# Pelp1, Proline-, glutamic acid- and leucine-rich protein 1 in Mus musculus

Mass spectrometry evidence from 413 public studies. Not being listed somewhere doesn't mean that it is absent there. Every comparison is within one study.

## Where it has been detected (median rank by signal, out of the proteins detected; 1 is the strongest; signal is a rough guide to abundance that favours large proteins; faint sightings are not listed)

GT1-7 cells — rank 110 of 4200 (1 study)
MIN6 cells — rank 440 of 8300 (1 study)
gastruloids — rank 390 of 5000 (1 study)
lung adenocarcinoma cells — rank 590 of 5500 (1 study)
CGR8 cells — rank 700 of 6000 (1 study)
hepatoma cells — rank 840 of 8600 (1 study)
primary myoblasts — rank 760 of 5000 (2 studies, 660 to 860)
dendritic cells — rank 260 of 560 (1 study)
somites — rank 990 of 7500 (1 study)
anterior presomitic mesoderm — rank 1100 of 7500 (1 study)
pluripotent stem cells — rank 1100 of 7000 (1 study)
posterior presomitic mesoderm — rank 1100 of 7400 (1 study)
embryonic stem cells — rank 950 of 4900 (26 studies, middle half 710 to 1200)
head — rank 1000 of 5800 (1 study)
blastocyst — rank 910 of 4300 (4 studies, 800 to 1400)
activated B cells — rank 1300 of 7800 (2 studies, 1100 to 1400)
forebrain excitatory neurons — rank 980 of 4700 (1 study)
neural progenitor cells — rank 980 of 4600 (2 studies, 910 to 1100)
mini-oocytes — rank 1200 of 6000 (1 study)
embryo head — rank 1400 of 7400 (1 study)
fibroblasts — rank 1300 of 6400 (2 studies, 820 to 1800)
orthotopic ovarian tumor — rank 500 of 930 (1 study)
neural stem cells — rank 1100 of 4000 (3 studies, 1000 to 2200)
bone marrow inflammatory monocytes — rank 1400 of 6700 (1 study)
IMG microglial cells — rank 1500 of 7700 (2 studies, 1100 to 1900)
ovary — rank 1400 of 6900 (2 studies, 880 to 1900)
LM3 cells — rank 1300 of 5800 (1 study)
pancreatic epithelial cells — rank 1300 of 5400 (1 study)
neocortex — rank 1300 of 5100 (1 study)
kidney medullary cells — rank 1100 of 4200 (1 study)
immortalized macrophages — rank 1200 of 4900 (1 study)
lymph node T cells — rank 1500 of 7000 (1 study)
CD4+ T cells — rank 1500 of 7100 (7 studies, 820 to 2400)
spleen B cells — rank 1400 of 5900 (2 studies, 1200 to 1600)
cytotoxic T cells — rank 1500 of 6600 (5 studies, 960 to 2000)
J774A.1 cells — rank 1400 of 5900 (1 study)
intestinal organoids — rank 1400 of 5300 (2 studies, 1300 to 1500)
muscle stem cells — rank 1500 of 6900 (1 study)
primary neurons — rank 1800 of 9200 (1 study)
Neuro-2a cells — rank 1600 of 6900 (3 studies, 1100 to 2400)
AML cells — rank 1400 of 5600 (1 study)
muscle satellite cells — rank 1000 of 2700 (1 study)
E0771 cells — rank 1500 of 6000 (1 study)
spinal cord stem cell cultures — rank 1400 of 4900 (1 study)
RAW264.7 cells — rank 1400 of 5300 (3 studies, 1100 to 1800)
Pfa1 embryonic fibroblasts — rank 1000 of 2800 (1 study)
Ba/F3 cells — rank 1400 of 4900 (3 studies, 1400 to 1600)
KP-1 cells — rank 1200 of 3600 (1 study)
immortalized bone marrow-derived macrophages — rank 1500 of 5100 (3 studies, 1400 to 1600)
AML12 cells — rank 1300 of 4100 (3 studies, 1200 to 1800)
blood progenitor cells — rank 1900 of 8300 (1 study)
spermatogonia — rank 1600 of 5900 (2 studies, 1500 to 1700)
spinal cord neural stem cells — rank 1500 of 5400 (1 study)
mIMCD-3 cells — rank 1500 of 5100 (2 studies)
BV-2 cells — rank 1700 of 6100 (4 studies, 810 to 2200)
C2C12 cells — rank 1700 of 6100 (2 studies, 1500 to 1900)
ileum — rank 1700 of 6100 (1 study)
colon epithelium (Mus musculus with Citrobacter rodentium) — rank 1800 of 6300 (1 study)
activated CD4+ T cells — rank 1500 of 4600 (2 studies, 1300 to 1700)
B cells — rank 1800 of 6800 (2 studies, 1700 to 1900)
Th2 cells — rank 1900 of 7200 (2 studies, 1200 to 2600)
BMA3.1A7 cells — rank 1700 of 5500 (1 study)
T cells — rank 1600 of 5100 (4 studies, 870 to 1800)
distal colon — rank 1800 of 6000 (1 study)
RIL-175 cells — rank 1000 of 1900 (1 study)
induced regulatory T cells — rank 1400 of 3800 (1 study)
B16-F10 cells — rank 2000 of 7400 (1 study)
colon (Mus musculus with Citrobacter rodentium) — rank 1600 of 4700 (1 study)
CD8+ T cells — rank 1900 of 6500 (15 studies, middle half 1600 to 2300)
naive CD4+ T cells — rank 1500 of 3800 (3 studies, 920 to 2200)
embryonic fibroblasts — rank 1800 of 5500 (23 studies, middle half 1600 to 2200)
oocytes — rank 1600 of 4700 (2 studies, 1300 to 1900)
MEF cells — rank 1700 of 5100 (1 study)
bEnd.3 cells — rank 1800 of 5300 (2 studies, 1500 to 2000)
hematopoietic progenitor cells — rank 2000 of 6600 (1 study)
thymus — rank 2200 of 7900 (2 studies)
Th17 cells — rank 1700 of 4600 (2 studies, 1200 to 2200)
proximal colon — rank 1900 of 5900 (1 study)
embryonic cerebral cortex — rank 1900 of 6200 (2 studies, 1600 to 2300)
spermatocytes — rank 2100 of 7000 (1 study)
preCFU-E bone marrow progenitors — rank 1700 of 4400 (1 study)
T-cell blasts — rank 1600 of 4100 (1 study)
MH22a cells — rank 2000 of 6300 (1 study)
naive CD8+ T cells — rank 1700 of 4700 (2 studies, 1700 to 1800)
morula — rank 1000 of 1600 (3 studies, 930 to 1700)
KPK cells — rank 1500 of 3700 (1 study)
preMegE bone marrow progenitors — rank 1700 of 4200 (1 study)
mammary tumor cells — rank 1300 of 2700 (1 study)
inhibitory forebrain neurons — rank 1600 of 3800 (1 study)
MutuDC cells — rank 2100 of 6400 (1 study)
pancreatic cancer cells — rank 2200 of 7100 (1 study)
CLU177 cells — rank 1700 of 4100 (1 study)
iKras PDAC cells — rank 1900 of 5100 (1 study)
embryo — rank 2000 of 5400 (2 studies, 880 to 3100)
LLC cells — rank 2000 of 5500 (1 study)
Y1 cells — rank 1600 of 3400 (1 study)
glomeruli — rank 2700 of 9700 (1 study)
hepatocytes — rank 2300 of 7100 (2 studies, 2300 to 2400)
spinal cord macrophages — rank 2600 of 8400 (1 study)
tail tendon — rank 1400 of 2300 (1 study)
cerebral microvessels — rank 1400 of 2300 (1 study)
tenocytes — rank 2200 of 6200 (1 study)
skin fibroblasts — rank 2100 of 5400 (1 study)
hippocampal neurons — rank 2500 of 7300 (2 studies, 2100 to 2900)
forepaw — rank 1700 of 3500 (1 study)
liver endothelial cells — rank 1900 of 4100 (1 study)
cortical neurons — rank 2200 of 5800 (6 studies, 2000 to 2700)
round spermatids — rank 2300 of 6100 (2 studies, 2000 to 2600)
activated splenocytes — rank 2100 of 5000 (1 study)
podocytes — rank 2200 of 5500 (2 studies, 2000 to 2400)
bone marrow-derived macrophages — rank 2400 of 6200 (8 studies, middle half 2200 to 2800)
intestinal epithelial cells — rank 2600 of 7300 (1 study)
Pfa1 cells — rank 1900 of 4100 (1 study)
NCU10K cells — rank 1800 of 3600 (1 study)
liver-recruited macrophages — rank 2100 of 4600 (1 study)
colon — rank 2800 of 8200 (4 studies, 2500 to 4000)
blood myeloid cells — rank 2400 of 6000 (1 study)
bone marrow pro/pre-B cells — rank 2000 of 4200 (1 study)
brain endothelial cells — rank 2500 of 6400 (2 studies, 1700 to 3200)
testis — rank 2500 of 6600 (6 studies, 1200 to 5400)
spleen — rank 2600 of 7000 (10 studies, middle half 2100 to 3500)
pre-B cells — rank 1700 of 3100 (1 study)
bone marrow — rank 2700 of 7600 (2 studies, 2200 to 3200)
lineage-negative bone marrow cells — rank 2000 of 4000 (1 study)
microglia — rank 2500 of 6200 (7 studies, 1600 to 4700)
marginal zone B cells — rank 2200 of 4900 (1 study)
splenic marginal zone B cells — rank 2200 of 4900 (1 study)
reprogrammed hepatocytes — rank 1900 of 3800 (1 study)
NIH-3T3 cells — rank 2300 of 5300 (6 studies, 2000 to 2900)
adipose tissue — rank 2500 of 6500 (1 study)
N9 microglia — rank 2500 of 6300 (1 study)
macrophages — rank 2300 of 5500 (2 studies, 1300 to 3400)
back skin — rank 1900 of 3600 (1 study)
cortical cultures (Mus musculus with Human alphaherpesvirus 1) — rank 2000 of 4100 (1 study)
cardiac outflow tract — rank 2600 of 6200 (1 study)
retinal progenitor cells — rank 2200 of 4700 (1 study)
full-grown oocytes — rank 2000 of 3800 (2 studies, 1900 to 2200)
liver sinusoidal endothelial cells — rank 2700 of 6500 (1 study)
γδT17 cells — rank 2600 of 6100 (1 study)
spleen T cells — rank 1900 of 3300 (1 study)
preosteoclasts — rank 2500 of 5600 (1 study)
osteoclasts — rank 2000 of 3400 (1 study)
neuroblastoma tumor — rank 3100 of 8200 (2 studies, 2800 to 3400)
ML-1 cells — rank 2900 of 7000 (1 study)
paw skin — rank 2800 of 6900 (2 studies, 2600 to 3100)
Hoxb8-FL cells — rank 1700 of 2600 (1 study)
lung tumor — rank 2400 of 5000 (2 studies, 2300 to 2500)
gastric epithelial cells — rank 2300 of 4400 (1 study)
kidney glomerulus — rank 3200 of 8800 (1 study)
alveolar type 2 cells — rank 2100 of 3700 (1 study)
bone marrow monocytes — rank 2300 of 4100 (1 study)
Hepa 1-6 cells — rank 2800 of 6100 (2 studies, 2700 to 2900)
cortical neurons (Mus musculus with West Nile virus) — rank 2500 of 4800 (1 study)
NSC-34 cells — rank 2900 of 6300 (1 study)
jejunum — rank 2700 of 5400 (3 studies, 2500 to 3500)
hypothalamus — rank 3100 of 7100 (2 studies, 2600 to 3500)
B16 cells — rank 2700 of 5600 (1 study)
C2C12 myotubes — rank 2300 of 3800 (3 studies, 1300 to 2400)
retina — rank 2900 of 6100 (5 studies, 1800 to 3900)
Hoxb8 progenitor cells — rank 2600 of 4800 (1 study)
skeletal muscle — rank 3300 of 7500 (2 studies, 3200 to 3300)
forearm bone — rank 3000 of 6400 (1 study)
cortical cultures — rank 2500 of 4200 (1 study)
colon epithelial cells — rank 2600 of 4700 (5 studies, 1900 to 3100)
cultured microglia — rank 3200 of 7000 (1 study)
calvarial osteoblasts — rank 2700 of 4800 (1 study)
fetal liver HSPCs — rank 2400 of 3800 (1 study)
astrocytes — rank 3200 of 6800 (2 studies, 2600 to 3800)
pericytes — rank 2700 of 5000 (1 study)
pancreatic islets — rank 3300 of 7200 (4 studies, 2100 to 3500)
dentate gyrus granule cell layer — rank 2400 of 3700 (1 study)
mast cells — rank 3200 of 6600 (1 study)
brown adipose tissue — rank 2900 of 5300 (3 studies, 2400 to 4100)
heart — rank 3000 of 5600 (2 studies, 2800 to 3300)
lung — rank 3700 of 8200 (6 studies, 2800 to 4700)
thoracic aorta — rank 3700 of 7900 (1 study)
kidney — rank 3500 of 6600 (11 studies, middle half 2700 to 4000)
visceral adipose tissue — rank 4000 of 8700 (1 study)
subcutaneous adipose tissue — rank 4000 of 8700 (1 study)
splenic red pulp macrophages — rank 3400 of 6400 (1 study)
forebrain — rank 3700 of 7600 (1 study)
alveolar macrophages — rank 2800 of 4000 (1 study)
femur — rank 3400 of 6200 (1 study)
lung fibroblasts — rank 3700 of 7100 (1 study)
late 1-cell embryo — rank 3200 of 5200 (2 studies, 3000 to 3300)
gonadal white adipocytes — rank 3800 of 7600 (1 study)
stomach — rank 3800 of 7700 (3 studies, 2800 to 4700)
hippocampus — rank 3600 of 6700 (9 studies, middle half 3000 to 3800)
calvaria — rank 3000 of 4600 (1 study)
MII oocytes — rank 3200 of 5200 (2 studies, 2900 to 3500)
small intestine — rank 3500 of 6000 (2 studies, 3300 to 3700)
large intestine — rank 3900 of 7300 (1 study)
midbrain — rank 3200 of 5100 (1 study)
small cell lung cancer cells — rank 3500 of 5700 (1 study)
cardiomyocytes — rank 3400 of 5500 (1 study)
dorsal root ganglion — rank 4300 of 8800 (2 studies, 3700 to 4900)
intestine — rank 4000 of 7600 (3 studies, 2900 to 4500)
cerebral cortex — rank 3900 of 7000 (5 studies, 1300 to 4600)
pancreatic cancer organoids — rank 3300 of 5100 (1 study)
glomerulus — rank 4000 of 7200 (2 studies, 3900 to 4000)
liver — rank 3600 of 5900 (28 studies, middle half 2800 to 4000)
brain — rank 3900 of 6700 (14 studies, middle half 2700 to 4600)
kidney tubules — rank 3800 of 6100 (2 studies, 3100 to 4400)
pelvis — rank 3800 of 6100 (1 study)
cerebellum — rank 4100 of 6900 (3 studies, 2900 to 4900)
pancreas — rank 4200 of 7400 (2 studies, 3300 to 5100)
peritoneal macrophages — rank 4100 of 6800 (1 study)
cortical astrocytes — rank 4000 of 6500 (1 study)
striatum — rank 4400 of 7200 (4 studies, 3100 to 5200)
thalamus — rank 5700 of 8800 (1 study)

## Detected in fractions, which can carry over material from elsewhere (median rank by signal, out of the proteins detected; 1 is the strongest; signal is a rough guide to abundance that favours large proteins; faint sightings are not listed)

C2C12 cells, nucleus — rank 150 of 5800 (1 study)
early differentiated embryonic stem cells, chromatin — rank 220 of 4200 (1 study)
embryonic stem cells, mitotic chromosomes — rank 250 of 3100 (1 study)
embryonic stem cells, chromatin — rank 310 of 3900 (4 studies, 270 to 950)
embryonic stem cells, nuclear extract — rank 290 of 3200 (2 studies, 180 to 390)
epiblast stem cells, chromatin — rank 320 of 4000 (1 study)
embryonic stem cells, nucleus — rank 380 of 4200 (3 studies, 350 to 530)
embryonic stem cells, cytosol — rank 410 of 3300 (1 study)
pluripotent stem cells, chromatin — rank 620 of 5600 (1 study)
brain, pericentric heterochromatin — rank 540 of 2800 (1 study)
leptotene/zygotene spermatocytes, chromatin — rank 410 of 1700 (1 study)
forebrain excitatory neurons, nucleus — rank 500 of 2100 (1 study)
neocortex, 80S ribosomes — rank 560 of 2200 (1 study)
pachytene/diplotene/diakinesis spermatocytes, chromatin — rank 580 of 2000 (1 study)
J774 macrophages, light membranes — rank 780 of 3100 (1 study)
mesothelial cells, membranes — rank 1100 of 6000 (1 study)
pancreas, soluble fraction — rank 1000 of 4000 (1 study)
brain, nucleus — rank 910 of 3100 (1 study)
small intestinal epithelial cells, membranes — rank 1400 of 6400 (1 study)
stem cells, chromatin — rank 1200 of 4300 (1 study)
hepatic stellate cells, membranes — rank 1100 of 3900 (1 study)
bone marrow, cytoplasm — rank 2200 of 7300 (1 study)
bone marrow, membranes — rank 2500 of 8500 (1 study)

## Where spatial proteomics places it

nucleus, non-chromatin — E14TG2a cells
nucleus — liver

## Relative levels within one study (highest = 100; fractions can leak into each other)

blastocyst 100, morula 53, 8-cell embryo 46, late 1-cell embryo 17, down to late 2-cell embryo 12
microglia 100, BV-2 cells 75, cultured microglia 28
bone marrow 100, spleen 95, small intestine 53, lung 51, down to kidney 23
paw skin 100, dorsal root ganglion 78, sciatic nerve 26, dorsal spinal cord 24
fractions of neural stem cells: nucleus 100, whole 43, cytosol 27
fractions of 4T1 cells: small extracellular vesicles 100, 2800 g pellet 22, blebbisomes 20, large extracellular vesicles 18, down to motile vesicles 11

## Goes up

8-cell embryo vs 4-cell embryo — mouse oocytes and preimplantation embryos — 2.5× (n=3)
LPS + IL-4 stimulation vs naive — primary B cells from mouse lymph nodes, activated in culture — 1.6× (n=3)
anti-IgM + anti-CD40 (40 h) vs naive — B cells purified from lymph nodes of adult C57BL/6 mice — 1.5× (n=3)
anti-IgM + anti-CD40 + IL-4 (40 h) vs naive — B cells purified from lymph nodes of adult C57BL/6 mice — 1.6× (n=3)
anti-IgM + IL-4 (40 h) vs naive — B cells purified from lymph nodes of adult C57BL/6 mice — 1.5× (n=3)
blastocyst vs full-grown oocyte — blastocysts from C57BL/6J female x PWK/PhJ male mice, cultured in vitro from 8-cell embryos vs full-grown oocytes of C57BL/6J female mice — 12× (n=2)
CYLD-deficient vs wild-type, day 3 of reprogramming — mouse embryonic fibroblasts and early iPSC colonies during reprogramming with Yamanaka factors — 1.7× (n=3)
CYLD-deficient vs wild-type, day 4 of reprogramming — mouse embryonic fibroblasts and early iPSC colonies during reprogramming with Yamanaka factors — 1.7× (n=3)
day 3 vs day 0 of reprogramming, CYLD-deficient — mouse embryonic fibroblasts and early iPSC colonies during reprogramming with Yamanaka factors — 1.5× (n=3)
APP NL-G-F knock-in vs wild type, 12 months old — CD11b-positive microglia isolated from cerebrum of mice — 1.8× (n=3)
4F mini-oocytes (day 21) vs in vivo fully grown oocytes — oocyte-like cells (mini-oocytes) induced in culture from mouse embryonic stem cells vs fully grown oocytes collected from ovaries of mice — 2.4× (n=3)
8F mini-oocytes (day 21) vs in vivo fully grown oocytes — oocyte-like cells (mini-oocytes) induced in culture from mouse embryonic stem cells vs fully grown oocytes collected from ovaries of mice — 1.9× (n=3)
Pkp2 conditional knockout vs control — right ventricle of mice — 1.5× (n=5)
spared nerve injury vs sham surgery, 14 days after — sciatic nerve of 4-week-old male mice — 1.5× (n=6)

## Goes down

4 weeks vs 1 week of age — brain of C57BL/6J mice — 2.1× (n=9)
differentiated enterocyte-like state (Wnt inhibition with IWP-2) vs crypt-like state (Wnt stimulation with CHIR99021) — mini-gut organoids grown from mouse Lgr5+ intestinal stem cells in Matrigel — 1.8× (n=3)
differentiated (Wnt inhibition, IWP-2) vs crypt-like (Wnt stimulation, CHIR99021) — mini-gut organoids grown in Matrigel from mouse Lgr5+ intestinal stem cells — 1.8× (n=3)
4 weeks vs 1 week of age — kidney of C57BL/6J mice — 2.4× (n=10)
Slc33a1 knockout with empty vector vs Slc33a1 cDNA add-back — Slc33a1 knockout KPK mouse lung cancer cells — 1.5× (n=3)
4 weeks vs 1 week of age — liver of C57BL/6J mice — 1.5× (n=10)
IL-4 vs untreated — cultured primary mouse mast cells — 1.8× (n=4)
IgE and IL-4 vs untreated — cultured primary mouse mast cells — 2.3× (n=4)
IL-4 and IL-33 vs untreated — cultured primary mouse mast cells — 1.6× (n=4)
IgE, IL-4 and IL-33 vs untreated — cultured primary mouse mast cells — 1.5× (n=4)
cycloheximide vs control — mouse NIH/3T3 fibroblasts — 6.8× (n=4)
postnatal day 5 vs day 2 — oocytes isolated from mouse ovaries — 2× (n=6)
postnatal day 15 vs day 10 — oocytes isolated from mouse ovaries — 2.4× (n=6)
ERK inhibitor (24 h) vs DMSO — primary myoblasts isolated from mouse gastrocnemius muscle and expanded in culture — 1.5× (n=3)

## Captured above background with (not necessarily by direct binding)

EdU pulse vs DMSO control, harvested immediately — streptavidin pull-downs of EdU-labelled DNA-bound proteins from murine polyomavirus-infected C57 mouse embryonic fibroblasts — 11× (n=5)
Mta3-FLAG pull-down vs untagged control pull-down — anti-FLAG pull-downs from nuclear extracts of mouse E14 embryonic stem cells — 2× (n=3, technical repeats)
SPIC-GFP pull-down vs wild-type control pull-down, 2i inhibitors and LIF for 3 days — anti-GFP pull-downs from nuclear extracts of mouse E14 embryonic stem cells — 65× (n=3)
Flag-SUZ12-L pull-down vs untagged Suz12 knockout — anti-FLAG pull-downs from nuclear extracts of mouse embryonic stem cells — 10× (n=3)
TELS1-V5-GFP induced pull-down vs uninduced control pull-down — GFP-trap pull-downs from mouse embryonic stem cells carrying inducible TELS1-V5-GFP — 8.9× (n=2)
PSD95 intrabody-TurboID vs control TurboID, wild-type mice, 1 month — biotinylated proteins captured from hippocampal CA1 pyramidal neurons of mice — 8.8× (n=4)
PSD95 intrabody-TurboID vs control TurboID, AppNL-G-F mice, 1 month — biotinylated proteins captured from hippocampal CA1 pyramidal neurons of mice — 6× (n=4)
PSD95 intrabody-TurboID vs control TurboID, wild-type mice, 6 months — biotinylated proteins captured from hippocampal CA1 pyramidal neurons of mice — 5.9× (n=4)
PSD95 intrabody-TurboID vs control TurboID, AppNL-G-F mice, 6 months — biotinylated proteins captured from hippocampal CA1 pyramidal neurons of mice — 7× (n=4); this study has 3 more such comparisons
anti-α1 IP vs anti-Gria2/3 control IP — immunoprecipitates from mouse olfactory bulb extract — 6.5× (n=4)
FLAG-Trnp1 pull-down vs untagged Trnp1 control — anti-FLAG pull-downs from nuclear extracts of mouse P19 cells expressing Trnp1 — 6.9× (n=3)
E2f4 antibody pull-down vs control IgG pull-down, in Trim33 wild-type cells — anti-E2f4 and control IgG immunoprecipitates from mouse p19/Nras cells — quantified only in WT E2f4 IP (n=3)
anti-PRDM9 antibody IP vs rabbit serum mock IP — immunoprecipitates from nuclear extracts of mouse testis — 19× (n=3)

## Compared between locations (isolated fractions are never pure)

MoVes vs small EVs — extracellular vesicles from mouse 4T1 breast cancer cells — 8.1× lower (n=3)
MoVes vs large EVs — extracellular vesicles from mouse 4T1 breast cancer cells — 1.9× lower (n=3)
brain capillary fraction vs whole brain lysate — Mus musculus — 2.3× higher (n=4)
isolated brain endothelial cells vs full brain tissue — Mus musculus — 2× higher (n=4)
dorsal spinal cord vs dorsal root ganglia — Mus musculus — 3× lower (n=6)
BFP-positive vs reporter-negative cells — FACS-sorted cells from mouse embryonic stem cell-derived gastruloids — 1.6× higher (n=3)
villi vs crypts, both pair-fed — Mus musculus — 1.8× lower (n=7)
kidney vs brain — Mus musculus — 1.6× higher (n=2)
kidney vs liver, ZT4 — Mus musculus nuclear extract — 2.1× lower (n=3)
kidney vs liver, ZT7 — Mus musculus nuclear extract — 1.6× lower (n=3)
lung vs liver, ZT7 — Mus musculus nuclear extract — 2.2× lower (n=3)
nucleus vs whole cell input — mouse neural stem cells — 2.2× higher (n=4)
nucleus vs cytosol — mouse neural stem cells — 3× higher (n=4)

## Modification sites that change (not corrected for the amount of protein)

S10 phosphorylation (UID115402): 0.1 Gy X-rays vs unirradiated, 0.5 h after irradiation — mouse IB10 embryonic stem cells — 2.5× lower (n=6)
S13 phosphorylation (Q9DBD5): HBSS starvation (1 h) vs fed DMEM, in ULK1-re-expressing cells — ULK1/ULK2 double knockout mouse embryonic fibroblasts — 1.7× higher (n=5)
S483 phosphorylation (Q9DBD5): 450 mOsm/l medium vs 350 mOsm/l control, both at 37 °C — quiescent primary lung fibroblasts from mice, grown to confluence in culture — 1.3× lower (n=2)
S7 phosphorylation (Q9DBD5): JAK2 V617F vs wild-type JAK2, both untreated — mouse Ba/F3 pro-B cells expressing JAK2 — 1.5× higher (n=4)
S7 phosphorylation (Q9DBD5): ruxolitinib and EPO vs EPO alone, wild-type JAK2 — mouse Ba/F3 pro-B cells expressing JAK2 — 2× higher (n=4)